== Etfb – Electron transfer flavoprotein subunit beta in Mesocricetus auratus [A0A1U7QS16] ==

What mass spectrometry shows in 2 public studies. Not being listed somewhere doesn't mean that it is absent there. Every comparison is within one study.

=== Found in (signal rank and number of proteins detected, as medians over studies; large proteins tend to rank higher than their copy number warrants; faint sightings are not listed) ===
* inferior colliculus: no. 350 of 5000 (1 study)
* BHK-21 cells: no. 700 of 7000 (1 study)

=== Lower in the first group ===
* hamster BHK-21 fibroblast cells; 4 °C cold exposure vs 37 °C: 1.6× (n=4)